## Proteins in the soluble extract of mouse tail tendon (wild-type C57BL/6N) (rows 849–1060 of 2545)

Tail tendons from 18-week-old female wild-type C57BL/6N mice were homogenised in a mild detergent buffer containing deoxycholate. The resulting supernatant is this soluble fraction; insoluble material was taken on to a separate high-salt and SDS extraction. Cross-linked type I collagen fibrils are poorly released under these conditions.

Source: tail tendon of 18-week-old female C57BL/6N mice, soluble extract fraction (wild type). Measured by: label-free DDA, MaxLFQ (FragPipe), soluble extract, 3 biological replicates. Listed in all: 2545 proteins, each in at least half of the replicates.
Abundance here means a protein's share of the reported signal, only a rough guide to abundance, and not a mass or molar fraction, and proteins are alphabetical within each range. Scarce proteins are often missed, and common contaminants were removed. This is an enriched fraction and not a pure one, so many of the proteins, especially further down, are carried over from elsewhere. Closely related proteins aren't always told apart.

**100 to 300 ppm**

| symbol | description | known location |
| --- | --- | --- |
| A1bg | Alpha-1B-glycoprotein | secreted |
| Ablim1 | Actin-binding LIM protein 1 | cytoplasm and cytoskeleton |
| Acadm | Medium-chain specific acyl-CoA dehydrogenase, mitochondrial | mitochondrion |
| Ahcyl1 | S-adenosylhomocysteine hydrolase-like protein 1 | endoplasmic reticulum and cytoplasm |
| Aifm1 | Apoptosis-inducing factor 1, mitochondrial | mitochondrion and cytoplasm |
| Ak1 | Adenylate kinase isoenzyme 1 | cytoplasm |
| Akr7a2 | Aflatoxin B1 aldehyde reductase member 2 | mitochondrion and Golgi |
| Aldh1a1 | Aldehyde dehydrogenase 1A1 | cytoplasm and cytosol |
| Aldh3a2 | Aldehyde dehydrogenase family 3 member A2 | membrane and microsome membrane |
| Aldh6a1 | Methylmalonate-semialdehyde/malonate-semialdehyde dehydrogenase [acylating], mitochondrial | mitochondrion |
| Alyref | THO complex subunit 4 | nucleus and cytoplasm |
| Anxa7 | Annexin A7 |  |
| Apoa4 | Apolipoprotein A-IV | secreted |
| Arpc3 | Actin-related protein 2/3 complex subunit 3 | cytoplasm and cytoskeleton |
| Asah1 | Acid ceramidase | lysosome and secreted |
| Cadm4 | Cell adhesion molecule 4 | membrane |
| Calu | Calumenin |  |
| Camk2d | Calcium/calmodulin-dependent protein kinase type II subunit delta | cell membrane and sarcolemma |
| Cbx3 | Chromobox protein homolog 3 | nucleus |
| Cct6a | T-complex protein 1 subunit zeta | cytoplasm |
| Cd99 | CD99 antigen | membrane |
| Cenpv | Centromere protein V | chromosome and centromere |
| Clec3b | Tetranectin | secreted |
| Clic4 | Chloride intracellular channel protein 4 | cytoplasm and cytoskeleton |
| Col28a1 | Collagen alpha-1(XXVIII) chain | secreted and extracellular space |
| Col4a2 | Collagen alpha-2(IV) chain | secreted and extracellular space |
| Coro1a | Coronin-1A | cytoplasm and cytoskeleton |
| Cox5b | Cytochrome c oxidase subunit 5B, mitochondrial | mitochondrion |
| Cr1l | Complement component receptor 1-like protein | membrane |
| Ctnnd1 | Catenin delta-1 | cell junction and adherens junction |
| Cul4b | Cullin-4B | cytoplasm and nucleus |
| Cyb5b | Cytochrome b5 type B | mitochondrion |
| Cycs | Cytochrome c, somatic | mitochondrion |
| Ddah1 | N(G),N(G)-dimethylarginine dimethylaminohydrolase 1 |  |
| Ddb1 | DNA damage-binding protein 1 | cytoplasm and nucleus |
| Dhrs7 | Dehydrogenase/reductase SDR family member 7 | endoplasmic reticulum |
| Dusp3 | Dual specificity protein phosphatase 3 | nucleus and cytoplasm |
| Dync1li1 | Cytoplasmic dynein 1 light intermediate chain 1 | cytoplasm and chromosome |
| Echs1 | Enoyl-CoA hydratase, mitochondrial | mitochondrion |
| Eef1b | Elongation factor 1-beta |  |
| Eftud2 | 116 kDa U5 small nuclear ribonucleoprotein component | nucleus |
| Ehd3 | EH domain-containing protein 3 | recycling endosome membrane and cell membrane |
| Eif3c | Eukaryotic translation initiation factor 3 subunit C | cytoplasm |
| Eif3i | Eukaryotic translation initiation factor 3 subunit I | cytoplasm |
| Eif4b | Eukaryotic translation initiation factor 4B |  |
| Eif5a | Eukaryotic translation initiation factor 5A-1 | cytoplasm and nucleus |
| Esyt2 | Extended synaptotagmin-2 | cell membrane and endoplasmic reticulum |
| Etfb | Electron transfer flavoprotein subunit beta | mitochondrion |
| Fbl | rRNA 2'-O-methyltransferase fibrillarin | nucleus and nucleolus |
| Fkbp7 | Peptidyl-prolyl cis-trans isomerase FKBP7 | endoplasmic reticulum |
| Gclm | Glutamate--cysteine ligase regulatory subunit |  |
| Gnaq | Guanine nucleotide-binding protein G(q) subunit alpha | cell membrane and Golgi |
| Got1 | Aspartate aminotransferase, cytoplasmic | cytoplasm |
| Gpi | Glucose-6-phosphate isomerase | cytoplasm and secreted |
| Gpx4 | Phospholipid hydroperoxide glutathione peroxidase GPX4 | mitochondrion and cytoplasm |
| Gpx7 | Glutathione peroxidase 7 | secreted |
| Gspt1 | Eukaryotic peptide chain release factor GTP-binding subunit ERF3A |  |
| Gstm1 | Glutathione S-transferase Mu 1 | cytoplasm |
| Gstm5 | Glutathione S-transferase Mu 5 | cytoplasm |
| H1-3 | Histone H1.3 | nucleus and chromosome |
| H2ac20 | Histone H2A type 2-C | nucleus and chromosome |
| Hdgf | Hepatoma-derived growth factor | nucleus and cytoplasm |
| Hm13 | Signal peptide peptidase | endoplasmic reticulum and membrane |
| Hnrnpd | Heterogeneous nuclear ribonucleoprotein D0 | nucleus and cytoplasm |
| Hp1bp3 | Heterochromatin protein 1-binding protein 3 | nucleus and chromosome |
| Hprt1 | Hypoxanthine-guanine phosphoribosyltransferase | cytoplasm |
| Hsd17b4 | Peroxisomal multifunctional enzyme type 2 | peroxisome |
| Hspe1 | 10 kDa heat shock protein, mitochondrial | mitochondrion |
| Idh3a | Isocitrate dehydrogenase [NAD] subunit alpha, mitochondrial | mitochondrion |
| Ighv1-31 | Immunoglobulin heavy variable 1-31 |  |
| Ilf3 | Interleukin enhancer-binding factor 3 | nucleus and nucleolus |
| Itgav | Integrin alpha-V | cell membrane and cell junction |
| Kdsr | 3-ketodihydrosphingosine reductase | endoplasmic reticulum |
| L1cam | Neural cell adhesion molecule L1 |  |
| Lap3 | Cytosol aminopeptidase | cytoplasm |
| Lasp1 | LIM and SH3 domain protein 1 | cytoplasm and cell cortex |
| Letm1 | Mitochondrial proton/calcium exchanger protein | mitochondrion |
| Lox | Protein-lysine 6-oxidase | secreted and extracellular space |
| Ltbp2 | Latent-transforming growth factor beta-binding protein 2 | secreted and extracellular space |
| Luc7l2 | Putative RNA-binding protein Luc7-like 2 | nucleus and nucleoplasm |
| Lxn | Latexin | cytoplasm |
| M6pr | Cation-dependent mannose-6-phosphate receptor | lysosome |
| Map6 | Microtubule-associated protein 6 | cytoplasm and cytoskeleton |
| Matn4 | Matrilin-4 | secreted |
| Matr3 | Matrin-3 | nucleus |
| Mia3 | Transport and Golgi organization protein 1 homolog | endoplasmic reticulum |
| Mmp3 | Stromelysin-1 | secreted and extracellular space |
| Mpc1 | Mitochondrial pyruvate carrier 1 | mitochondrion |
| Mtap | S-methyl-5'-thioadenosine phosphorylase | cytoplasm and nucleus |
| Mug1 | Murinoglobulin-1 | secreted |
| Myh4 | Myosin-4 | cytoplasm and myofibril |
| Myo6 | Unconventional myosin-VI | Golgi and nucleus |
| Myom1 | Myomesin-1 | cytoplasm and myofibril |
| Ndufa5 | NADH dehydrogenase [ubiquinone] 1 alpha subcomplex subunit 5 | mitochondrion |
| Ndufa9 | NADH dehydrogenase [ubiquinone] 1 alpha subcomplex subunit 9, mitochondrial | mitochondrion |
| Ndufb4 | NADH dehydrogenase [ubiquinone] 1 beta subcomplex subunit 4 | mitochondrion |
| Ndufs7 | NADH dehydrogenase [ubiquinone] iron-sulfur protein 7, mitochondrial | mitochondrion |
| Nipsnap2 | Protein NipSnap homolog 2 | mitochondrion and cytoplasm |
| Nnt | NAD(P) transhydrogenase, mitochondrial | mitochondrion |
| Nono | Non-POU domain-containing octamer-binding protein | nucleus and nucleolus |
| Nt5e | 5'-nucleotidase | cell membrane |
| Nucb2 | Nucleobindin-2 | cytoplasm and perikaryon |
| Oat | Ornithine aminotransferase, mitochondrial | mitochondrion |
| P3h3 | Prolyl 3-hydroxylase 3 | endoplasmic reticulum |
| Pabpc1 | Polyadenylate-binding protein 1 | cytoplasm and stress granule |
| Pcmt1 | Protein-L-isoaspartate(D-aspartate) O-methyltransferase | cytoplasm and cytosol |
| Pebp1 | Phosphatidylethanolamine-binding protein 1 | cytoplasm |
| Pfkm | ATP-dependent 6-phosphofructokinase, muscle type | cytoplasm and cell projection |
| Pgm2 | Phosphopentomutase | cytoplasm and cytosol |
| Pgrmc1 | Membrane-associated progesterone receptor component 1 | microsome membrane and endoplasmic reticulum |
| Pip5k1c | Phosphatidylinositol 4-phosphate 5-kinase type-1 gamma | cell membrane and endomembrane system |
| Pitpna | Phosphatidylinositol transfer protein alpha isoform | cytoplasm and nucleus |
| Plcd1 | 1-phosphatidylinositol 4,5-bisphosphate phosphodiesterase delta-1 |  |
| Postn | Periostin | Golgi and secreted |
| Ppfibp1 | Liprin-beta-1 | cytoplasm and cell cortex |
| Ppp1cb | Serine/threonine-protein phosphatase PP1-beta catalytic subunit | cytoplasm and nucleus |
| Prdx5 | Peroxiredoxin-5, mitochondrial | mitochondrion and cytoplasm |
| Prkar1a | cAMP-dependent protein kinase type I-alpha regulatory subunit | cell membrane |
| Prpf19 | Pre-mRNA-processing factor 19 | nucleus and nucleoplasm |
| Psmc1 | 26S proteasome regulatory subunit 4 | cytoplasm and nucleus |
| Psmc4 | 26S proteasome regulatory subunit 6B | cytoplasm and nucleus |
| Psmd13 | 26S proteasome non-ATPase regulatory subunit 13 |  |
| Pycr2 | Pyrroline-5-carboxylate reductase 2 | cytoplasm and mitochondrion |
| Rab10 | Ras-related protein Rab-10 | cytoplasmic vesicle membrane and Golgi |
| Rab8b | Ras-related protein Rab-8B | cell membrane and cytoplasmic vesicle |
| Rps21 | Small ribosomal subunit protein eS21 | cytoplasm and cytosol |
| Rps6ka3 | Ribosomal protein S6 kinase alpha-3 | nucleus and cytoplasm |
| Sacm1l | Phosphatidylinositol-3-phosphatase SAC1 | endoplasmic reticulum and Golgi |
| Samm50 | Sorting and assembly machinery component 50 homolog | mitochondrion and cytoplasm |
| Scarb2 | Lysosome membrane protein 2 | lysosome |
| Sdhd | Succinate dehydrogenase [ubiquinone] cytochrome b small subunit, mitochondrial | mitochondrion |
| Sel1l | Protein sel-1 homolog 1 | endoplasmic reticulum |
| Serpind1 | Heparin cofactor 2 |  |
| Serpinf2 | Alpha-2-antiplasmin | secreted |
| Sgcb | Beta-sarcoglycan | cell membrane and sarcolemma |
| Slc2a1 | Solute carrier family 2, facilitated glucose transporter member 1 | cell membrane and photoreceptor inner segment |
| Slc39a7 | Zinc transporter SLC39A7 | endoplasmic reticulum and Golgi |
| Slc44a2 | Choline transporter-like protein 2 | cell membrane and mitochondrion |
| Smpdl3b | Acid sphingomyelinase-like phosphodiesterase 3b | secreted and cell membrane |
| Snrpb | Small nuclear ribonucleoprotein-associated protein B | cytoplasm and cytosol |
| Sod2 | Superoxide dismutase [Mn], mitochondrial | mitochondrion |
| Srp54 | Signal recognition particle subunit SRP54 | nucleus and cytoplasm |
| Sspn | Sarcospan | cell membrane and sarcolemma |
| Syvn1 | E3 ubiquitin-protein ligase synoviolin | endoplasmic reticulum |
| Thbs2 | Thrombospondin-2 |  |
| Tmed4 | Transmembrane emp24 domain-containing protein 4 | endoplasmic reticulum |
| Tra2b | Transformer-2 protein homolog beta | nucleus |
| Trim28 | Transcription intermediary factor 1-beta | nucleus |
| Twf1 | Twinfilin-1 | cytoplasm and cytoskeleton |
| Uqcrb | Cytochrome b-c1 complex subunit 7 | mitochondrion |
| Vps29 | Vacuolar protein sorting-associated protein 29 | cytoplasm and membrane |
| Ybx3 | Y-box-binding protein 3 | cytoplasm and nucleus |
| Yipf5 | Protein YIPF5 | Golgi and cytoplasmic vesicle |

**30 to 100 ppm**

| gene | protein | known location |
| --- | --- | --- |
| Anp32a | Acidic leucine-rich nuclear phosphoprotein 32 family member A | nucleus and cytoplasm |
| Ap1g1 | AP-1 complex subunit gamma-1 | Golgi and cytoplasmic vesicle |
| Apod | Apolipoprotein D | secreted |
| Arf6 | ADP-ribosylation factor 6 | cytoplasm and cytosol |
| Arl8a | ADP-ribosylation factor-like protein 8A | late endosome membrane and lysosome |
| Atp6v1a | V-type proton ATPase catalytic subunit A | cytoplasm and cytosol |
| Cacna2d1 | Voltage-dependent calcium channel subunit alpha-2/delta-1 | membrane and cell membrane |
| Coro1b | Coronin-1B | cytoplasm and cytoskeleton |
| Cttn | Src substrate cortactin | cytoplasm and cytoskeleton |
| Cybc1 | Cytochrome b-245 chaperone 1 | endoplasmic reticulum |
| Decr1 | 2,4-dienoyl-CoA reductase [(3E)-enoyl-CoA-producing], mitochondrial | mitochondrion |
| Elavl1 | ELAV-like protein 1 | cytoplasm and nucleus |
| Emc7 | Endoplasmic reticulum membrane protein complex subunit 7 | endoplasmic reticulum |
| Fabp5 | Fatty acid-binding protein 5 | cytoplasm and nucleus |
| Golgb1 | Golgin B1 |  |
| Golim4 | Golgi integral membrane protein 4 |  |
| Gsto1 | Glutathione S-transferase omega-1 | cytoplasm and cytosol |
| H2-D1 | H-2 class I histocompatibility antigen, D-B alpha chain | membrane |
| Hapln3 | Hyaluronan and proteoglycan link protein 3 | secreted and extracellular space |
| Hdac1 | Histone deacetylase 1 | nucleus |
| Htra1 | Serine protease HTRA1 | cell membrane and secreted |
| Jup | Junction plakoglobin | cell junction and adherens junction |
| Kpna1 | Importin subunit alpha-5 | cytoplasm and nucleus |
| Lima1 | LIM domain and actin-binding protein 1 | cytoplasm and cell junction |
| Maoa | Amine oxidase [flavin-containing] A | mitochondrion |
| Mgst3 | Glutathione S-transferase 3, mitochondrial | mitochondrion |
| Mthfd1l | Monofunctional C1-tetrahydrofolate synthase, mitochondrial | mitochondrion |
| Myh3 | Myosin-3 | cytoplasm and myofibril |
| Nars1 | Asparagine--tRNA ligase, cytoplasmic | cytoplasm |
| Ndufa12 | NADH dehydrogenase [ubiquinone] 1 alpha subcomplex subunit 12 | mitochondrion |
| Nedd4 | E3 ubiquitin-protein ligase NEDD4 | cytoplasm and nucleus |
| Oxsm | 3-oxoacyl-[acyl-carrier-protein] synthase, mitochondrial | mitochondrion |
| Parp3 | Protein mono-ADP-ribosyltransferase PARP3 | nucleus and chromosome |
| Pcyox1 | Prenylcysteine oxidase 1 | lysosome |
| Pdia4 | Protein disulfide-isomerase A4 | endoplasmic reticulum and melanosome |
| Pgrmc2 | Membrane-associated progesterone receptor component 2 | membrane and nucleus |
| Pllp | Plasmolipin | membrane and cell membrane |
| Pon2 | Serum paraoxonase/arylesterase 2 | membrane |
| Ppa2 | Inorganic pyrophosphatase 2, mitochondrial | mitochondrion |
| Prdx6 | Peroxiredoxin-6 |  |
| Prkcsh | Glucosidase 2 subunit beta | endoplasmic reticulum |
| Psma4 | Proteasome subunit alpha type-4 | cytoplasm and nucleus |
| Psmb2 | Proteasome subunit beta type-2 | cytoplasm and nucleus |
| Psmd7 | 26S proteasome non-ATPase regulatory subunit 7 |  |
| Rab5a | Ras-related protein Rab-5A | cell membrane and early endosome membrane |
| Rangap1 | Ran GTPase-activating protein 1 | cytoplasm and nucleus |
| Rars1 | Arginine--tRNA ligase, cytoplasmic | cytoplasm and cytosol |
| Rhog | Rho-related GTP-binding protein RhoG | cell membrane |
| Rnf20 | E3 ubiquitin-protein ligase BRE1A | nucleus |
| Rpl36a | Large ribosomal subunit protein eL42 | cytoplasm |
| Scamp3 | Secretory carrier-associated membrane protein 3 | membrane |
| Serpinc1 | Antithrombin-III | secreted and extracellular space |
| Sgce | Epsilon-sarcoglycan | cell membrane and sarcolemma |
| Slc44a1 | Choline transporter-like protein 1 | cell membrane and mitochondrion |
| Stat3 | Signal transducer and activator of transcription 3 | cytoplasm and nucleus |
| Stom | Stomatin | cell membrane and cytoplasm |
| Stx12 | Syntaxin-12 | endosome membrane and Golgi |
| Tagln2 | Transgelin-2 |  |
| Usp9x | Ubiquitin carboxyl-terminal hydrolase 9X | cytoplasm and cytosol |